== Rhodotorula toruloides Aminotransferase, classes I and II (RHTO_06974) ==

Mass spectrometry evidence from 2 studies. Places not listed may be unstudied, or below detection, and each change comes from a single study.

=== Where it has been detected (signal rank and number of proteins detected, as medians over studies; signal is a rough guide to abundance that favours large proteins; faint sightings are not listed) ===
  cultured cells | #2000 of 3100 (1 study)

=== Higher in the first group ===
  xylose vs glucose as sole carbon source [Rhodotorula toruloides CBS 14 cells grown in batch bioreactor cultures under nitrogen limitation]: 2.1× (n=3)
  120 h stationary phase vs 48 h exponential phase [Rhodotorula toruloides cells grown on xylose in batch bioreactors]: 1.8× (n=3)
  168 h late stationary phase vs 48 h exponential phase [Rhodotorula toruloides cells grown on xylose in batch bioreactors]: 1.8× (n=3)